== UKL1 (Uridine/cytidine kinase UKL1, chloroplastic) in Arabidopsis thaliana ==

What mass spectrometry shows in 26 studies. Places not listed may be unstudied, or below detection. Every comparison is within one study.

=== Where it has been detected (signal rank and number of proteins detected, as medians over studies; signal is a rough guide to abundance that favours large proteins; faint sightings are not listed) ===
cell suspension culture — #840 of 4800 (1 study)
mature pollen — #1400 of 3700 (1 study)
seed — #2200 of 7800 (1 study)
cultured cells — #1700 of 3500 (3 studies, 950 to 2600)
dry seed — #1600 of 2800 (1 study)
root — #2500 of 6600 (5 studies, 1900 to 4900)
seedling — #2300 of 5300 (8 studies, middle half 1900 to 2600)
whole plant — #3100 of 6300 (3 studies, 1900 to 7000)
shoot — #3000 of 5200 (4 studies, 1900 to 3200)

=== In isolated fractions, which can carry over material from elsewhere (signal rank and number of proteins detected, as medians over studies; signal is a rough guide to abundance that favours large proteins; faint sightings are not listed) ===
cell suspension culture, soluble fraction — #670 of 6000 (1 study)
cultured cells, clathrin-coated vesicles — #720 of 3400 (1 study)

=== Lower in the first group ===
seeds of Arabidopsis thaliana accession Cvi-0 vs seeds of Arabidopsis thaliana accession Col-0 | Cvi-0 vs Col-0, imbibed seeds, monosomal fraction | 2.8-fold (n=3)
Arabidopsis thaliana plants | nitrogen starvation vs control with nitrogen, in atg8 nine-gene mutant | 2.2-fold (n=4)